Glutamyl-tRNA(Gln) amidotransferase subunit A, mitochondrial (QRSL1), Homo sapiens [Q9H0R6] (entries 1 to 201 of 403)

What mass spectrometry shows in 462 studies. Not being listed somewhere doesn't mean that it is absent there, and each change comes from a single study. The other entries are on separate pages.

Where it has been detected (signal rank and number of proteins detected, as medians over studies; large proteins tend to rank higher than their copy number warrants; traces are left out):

HCT-15 cells [rank 250 of 5400 (1 study)]
MFM223 and MDA-MB-231 cells [rank 970 of 6900 (1 study)]
mammary xenograft tumor (Homo sapiens with Mus musculus) [rank 1800 of 8100 (1 study)]
GSC456 glioblastoma stem cells [rank 1700 of 7000 (1 study)]
T-REx-293 cells [rank 2000 of 8900 (1 study)]
BT-549 cells [rank 1800 of 7500 (1 study)]
proximal tubular epithelial cells [rank 1700 of 6400 (1 study)]
trophectoderm-like cells [rank 2100 of 8600 (1 study)]
SW1710 cells [rank 1200 of 2500 (1 study)]
NCI-H929 cells [rank 2100 of 8500 (1 study)]
SNU-423 cells [rank 1900 of 6600 (1 study)]
cancer cell lines [rank 2000 of 6900 (2 studies, 1800 to 2100)]
THP-1 macrophages (Homo sapiens with Vaccinia virus) [rank 2000 of 7200 (1 study)]
Huh7 cells (Homo sapiens with Severe acute respiratory syndrome coronavirus 2) [rank 2100 of 7600 (1 study)]
iPSC-derived macrophages [rank 2400 of 9100 (1 study)]
OCI-Ly1 cells [rank 2300 of 7900 (1 study)]
JHOC-5 cells [rank 2100 of 6900 (2 studies, 1200 to 3100)]
ovarian clear cell carcinoma cells [rank 2000 of 6100 (1 study)]
LNCaP AI cells [rank 2100 of 6700 (1 study)]
mammary epithelial and breast cancer cell lines [rank 1700 of 4300 (1 study)]
293T cells [rank 2300 of 7600 (1 study)]
JJN-3 cells [rank 2400 of 8400 (1 study)]
Hep3B2.1-7 cells [rank 2100 of 6600 (1 study)]
BT-20 cells [rank 2100 of 6000 (2 studies, 2000 to 2100)]
293T cells (Homo sapiens with Severe acute respiratory syndrome coronavirus 2) [rank 2300 of 7600 (1 study)]
MDA-MB-468 cells [rank 2300 of 6700 (3 studies, 1600 to 3300)]
SCC-25 cells [rank 1600 of 3300 (1 study)]
SK-BR-3 cells [rank 2100 of 5600 (1 study)]
Flp-In T-REx 293 cells [rank 2500 of 8300 (1 study)]
HEK293 Flp-In cells [rank 2600 of 8400 (1 study)]
head and neck squamous cell carcinoma tumor [rank 2700 of 9200 (1 study)]
Huh7 cells [rank 2500 of 7500 (8 studies, middle half 2100 to 3500)]
monocyte-derived macrophages [rank 2100 of 5100 (2 studies, 1900 to 2200)]
Huh7 cells (Homo sapiens with MERS coronavirus) [rank 2400 of 6900 (1 study)]
bone marrow plasma cells [rank 2300 of 5900 (1 study)]
kidney tubules [rank 2100 of 5000 (1 study)]
OV231 cells [rank 2500 of 7200 (1 study)]
colorectal cancer organoids [rank 2400 of 6200 (1 study)]
liver spheroids [rank 2300 of 5900 (1 study)]
LS180 cells [rank 3200 of 11000 (1 study)]
iPSC-derived midbrain progenitor cells [rank 2500 of 6700 (1 study)]
RH36 cells [rank 2000 of 4300 (1 study)]
Mast97 cells [rank 2900 of 8700 (1 study)]
kidney tubulointerstitium [rank 2600 of 6800 (1 study)]
N/TERT-1 keratinocytes [rank 2600 of 6900 (1 study)]
NCI-H1568 cells [rank 2700 of 7200 (1 study)]
SaOS-2 cells [rank 2700 of 7000 (1 study)]
HEK293T cells (Homo sapiens with Severe acute respiratory syndrome coronavirus 2) [rank 2400 of 5200 (1 study)]
Huh7 cells (Homo sapiens with SARS coronavirus) [rank 2600 of 6500 (1 study)]
Hs 578T cells [rank 2500 of 5800 (1 study)]
RC-K8 cells [rank 2900 of 7800 (1 study)]
KM12SM cells [rank 2700 of 6700 (1 study)]
THP-1 cells [rank 2600 of 6000 (8 studies, middle half 1700 to 3800)]
MDA-MB-231-LM2 cells [rank 2500 of 5600 (1 study)]
1321N1 cells [rank 3500 of 11000 (1 study)]
D283 Med cells [rank 3300 of 9600 (1 study)]
NCI-H660 cells [rank 3300 of 9500 (1 study)]
HSC-6 cells [rank 1900 of 3200 (1 study)]
induced pluripotent stem cells [rank 3000 of 7800 (12 studies, middle half 2700 to 3400)]
PEO1 cells [rank 2700 of 6300 (1 study)]
retinal pigment epithelium [rank 2900 of 7100 (1 study)]
embryonic stem cells [rank 2900 of 7200 (5 studies, 2100 to 3700)]
Calu-3 cells (Homo sapiens with Severe acute respiratory syndrome coronavirus 2) [rank 2900 of 7400 (3 studies, 2700 to 4400)]
MAST109 cells [rank 3200 of 8700 (1 study)]
SK-MEL-28 cells [rank 3600 of 11000 (1 study)]
SNU-C5 cells (Homo sapiens with Escherichia coli) [rank 3300 of 9100 (1 study)]
MEG-01 cells [rank 3000 of 7300 (2 studies, 1700 to 4300)]
heart left ventricle [rank 2900 of 6800 (2 studies, 2300 to 3400)]
Caco-2 cells [rank 2900 of 6800 (3 studies, 2600 to 3100)]
prefrontal cortex [rank 3200 of 8500 (1 study)]
K029A cells [rank 2900 of 6600 (1 study)]
SU.86.86 cells [rank 3100 of 7900 (1 study)]
SW1463 cells [rank 3300 of 8600 (1 study)]
OECM-1 cells [rank 2900 of 6700 (1 study)]
Ramos cells [rank 2900 of 6600 (3 studies, 1500 to 4700)]
fibroblasts (Homo sapiens with Human betaherpesvirus 5) [rank 3000 of 6900 (1 study)]
A549 cells (Homo sapiens with Influenza A virus) [rank 3400 of 8800 (2 studies, 2800 to 4000)]
MDA-MB-415 cells [rank 2300 of 4000 (1 study)]
T2 cells [rank 2500 of 4700 (1 study)]
Flp-In 293 cells [rank 3200 of 7700 (1 study)]
SNU-C5 cells [rank 3300 of 8000 (1 study)]
SUM159PT cells [rank 3000 of 6400 (2 studies, 2400 to 3500)]
TEX cells [rank 3000 of 6800 (1 study)]
NALM-6 cells [rank 3400 of 8100 (1 study)]
naive pluripotent stem cells [rank 2400 of 4300 (1 study)]
HT-1080 cells [rank 3400 of 8500 (2 studies, 3400 to 3500)]
hepatocytes [rank 2700 of 5200 (2 studies, 2300 to 3100)]
A431 cells [rank 3400 of 8000 (2 studies, 2400 to 4300)]
mesenchymal stem cells [rank 3100 of 6800 (1 study)]
PANC-1 cells [rank 3200 of 7200 (4 studies, 910 to 3500)]
HAP1 cells [rank 3200 of 7100 (10 studies, middle half 2700 to 4200)]
kidney tubular epithelial cells [rank 3600 of 9200 (1 study)]
neural progenitor cells [rank 3200 of 7300 (3 studies, 1200 to 3400)]
occipital artery [rank 2500 of 4200 (1 study)]
NB1 cells [rank 3500 of 8300 (2 studies, 1800 to 5100)]
KCNR cells [rank 3600 of 8700 (1 study)]
myocardium [rank 3000 of 6000 (1 study)]
choroid plexus organoids [rank 3100 of 6300 (1 study)]
HL-60 cells [rank 2900 of 5500 (4 studies, 1500 to 3100)]
hTERT RPE-1 cells [rank 3400 of 7800 (2 studies, 2300 to 4600)]
iPSC-derived neurons [rank 3400 of 7500 (4 studies, 2800 to 4700)]
MIA PaCa-2 cells [rank 3100 of 6500 (6 studies, 2400 to 4800)]
KM12L4a cells [rank 3000 of 5600 (1 study)]
U-87 MG cells [rank 3500 of 7900 (2 studies, 3000 to 4000)]
DLD-1 cells [rank 3500 of 7800 (4 studies, 2400 to 4800)]
iPSC-derived astrocytes [rank 3100 of 6000 (2 studies, 1500 to 4600)]
LNCaP cells [rank 3200 of 6300 (5 studies, 1800 to 4300)]
HEK293T cells [rank 3300 of 6700 (24 studies, middle half 2500 to 3700)]
GP2d cells [rank 3100 of 6200 (1 study)]
Calu-3 cells [rank 3400 of 7400 (2 studies, 2400 to 4400)]
Caco-2 cells (Homo sapiens with Severe acute respiratory syndrome coronavirus 2) [rank 3100 of 6100 (2 studies, 3100 to 3200)]
cultured breast cell line [rank 3300 of 6900 (1 study)]
LGG275 astrocytoma cells [rank 2900 of 5300 (1 study)]
WM239A cells [rank 3400 of 7200 (1 study)]
cardiac organoids [rank 2900 of 5100 (2 studies, 2200 to 3600)]
SEM cells [rank 3600 of 8100 (1 study)]
HFFF-TERT fibroblasts (Homo sapiens with Human betaherpesvirus 5) [rank 3400 of 7000 (2 studies, 3000 to 3700)]
KM12C cells [rank 3300 of 6800 (1 study)]
organotypic epidermis [rank 3300 of 6700 (1 study)]
T-ALL cells [rank 3500 of 7500 (1 study)]
K562 cells [rank 3400 of 6900 (17 studies, middle half 2400 to 4300)]
MOLM-13 cells [rank 3300 of 6600 (2 studies, 2200 to 4400)]
iPSC-derived microglia [rank 3300 of 6700 (2 studies, 3000 to 3700)]
BE(2)-C cells [rank 3500 of 7400 (1 study)]
HCT116 cells [rank 3400 of 6700 (15 studies, middle half 3100 to 3600)]
KYSE-270 cells [rank 3700 of 8300 (1 study)]
A549 cells (Homo sapiens with Human adenovirus C serotype 5) [rank 3100 of 5600 (1 study)]
OVCAR-3 cells [rank 3800 of 8700 (2 studies, 3500 to 4200)]
HaCaT cells (Homo sapiens with Human alphaherpesvirus 1) [rank 3100 of 5800 (1 study)]
RKO cells [rank 3500 of 7100 (4 studies, 2800 to 3800)]
right atrium [rank 3000 of 5200 (2 studies, 2900 to 3100)]
HEK293 cells [rank 3500 of 7200 (25 studies, middle half 2700 to 3900)]
umbilical vein endothelial cells [rank 3200 of 5900 (2 studies, 2000 to 4400)]
temporal artery [rank 2700 of 4200 (1 study)]
TT cells [rank 3800 of 8100 (1 study)]
LS174T cells [rank 3300 of 6000 (1 study)]
Jurkat cells [rank 3500 of 6800 (11 studies, middle half 3200 to 3800)]
22Rv1 cells [rank 3600 of 7000 (2 studies, 2900 to 4200)]
MEL202 R625G-DEG cells [rank 3800 of 7900 (1 study)]
MCF7 and T47D cells [rank 3700 of 7400 (1 study)]
hippocampus [rank 2700 of 4100 (1 study)]
MCF-7 cells [rank 3600 of 7200 (13 studies, middle half 3100 to 4400)]
embryoid bodies [rank 3600 of 7200 (1 study)]
SK-N-BE(2) cells [rank 3500 of 6600 (2 studies, 3100 to 3800)]
RD cells [rank 3800 of 7700 (2 studies, 2300 to 5200)]
HCC1937 cells [rank 2700 of 4100 (1 study)]
IGROV1 cells [rank 3100 of 5200 (1 study)]
left ventricle [rank 3400 of 6200 (3 studies, 2800 to 4000)]
Panc 10.05 cells [rank 3200 of 5500 (1 study)]
MCF10A cells [rank 3700 of 7200 (5 studies, 2100 to 4700)]
gastric cancer cell lines [rank 3800 of 7500 (1 study)]
BT-474 cells [rank 3300 of 5800 (4 studies, 1400 to 3900)]
A673 cells [rank 3300 of 5900 (2 studies, 2800 to 3800)]
H1299 cells [rank 3800 of 7500 (2 studies, 3600 to 3900)]
cancer-associated fibroblasts [rank 3600 of 6700 (2 studies, 2400 to 4700)]
fibroblasts [rank 3700 of 7200 (2 studies, 3500 to 3900)]
iPSC-derived neural cells [rank 4000 of 8300 (1 study)]
IMR-90 cells [rank 3800 of 7500 (1 study)]
OCI-AML2 cells [rank 3200 of 5200 (2 studies, 2200 to 4200)]
liver [rank 3400 of 6000 (5 studies, 600 to 3700)]
prostate cancer cells [rank 4000 of 8400 (2 studies, 3900 to 4100)]
Kasumi-1 cells [rank 3100 of 5000 (2 studies, 2200 to 4000)]
SCaBER cells [rank 3200 of 5400 (1 study)]
HSMM-C3 cells [rank 2800 of 4100 (1 study)]
VL-17A cells [rank 3500 of 6100 (1 study)]
SH-SY5Y cells [rank 4100 of 8400 (9 studies, middle half 3400 to 4200)]
A549 cells (Homo sapiens with Simian adenovirus Y25 with Severe acute respiratory syndrome coronavirus 2) [rank 3500 of 6400 (1 study)]
SKOV3-IP1 cells [rank 3500 of 6300 (1 study)]
aortic endothelial cells [rank 4100 of 8600 (1 study)]
SK-MEL-2 cells [rank 3600 of 6600 (1 study)]
granulosa cells [rank 3000 of 4600 (1 study)]
HCCLM3 cells [rank 3400 of 5800 (1 study)]
acute myeloid leukemia cells [rank 2900 of 4300 (1 study)]
U1 cells (Homo sapiens with Human immunodeficiency virus 1) [rank 3600 of 6400 (1 study)]
HFFF-TERT fibroblasts (Homo sapiens with human cytomegalovirus) [rank 3400 of 5800 (1 study)]
SK-N-BE(2) cells (Homo sapiens with Human alphaherpesvirus 3) [rank 3400 of 5600 (1 study)]
THP-1 macrophages [rank 3400 of 5500 (4 studies, 2100 to 3400)]
LS1034 cells [rank 4000 of 7900 (1 study)]
lymphoma cell lines [rank 4300 of 9100 (1 study)]
AsPC-1 cells [rank 3700 of 6700 (1 study)]
left atrium [rank 3300 of 5300 (1 study)]
HT-29 cells [rank 4200 of 8300 (4 studies, 3100 to 5100)]
HEL cells [rank 3400 of 5500 (1 study)]
placenta barrier model [rank 3900 of 7000 (1 study)]
A549-ACE2 cells [rank 3500 of 5700 (2 studies, 3400 to 3500)]
craniopharyngioma [rank 3300 of 5300 (1 study)]
AML cells [rank 3600 of 6000 (3 studies, 1700 to 3900)]
colon goblet cells [rank 3800 of 6800 (1 study)]
SD-1 cells [rank 3500 of 5700 (1 study)]
U937 cells [rank 3800 of 6800 (2 studies, 3500 to 4200)]
PC-3 cells [rank 4000 of 7500 (4 studies, 2800 to 5600)]
intestinal organoid monolayers (Homo sapiens with microbial community) [rank 3700 of 6300 (1 study)]
HepG2 cells [rank 3900 of 7000 (16 studies, middle half 3000 to 4000)]
iPSC-derived cardiomyocytes [rank 3700 of 6200 (3 studies, 3100 to 3700)]
fibroblasts (Homo sapiens with human cytomegalovirus) [rank 3800 of 6600 (1 study)]
colon cancer cells [rank 3700 of 6100 (1 study)]
colorectal tumor [rank 4700 of 10000 (1 study)]
MDA-MB-231 cells [rank 3800 of 6400 (8 studies, middle half 3300 to 4400)]
1BR3-hTERT cells [rank 4100 of 7400 (1 study)]
U2OS cells [rank 3900 of 6700 (7 studies, 2500 to 5300)]
PLB-985 cells [rank 3600 of 5900 (1 study)]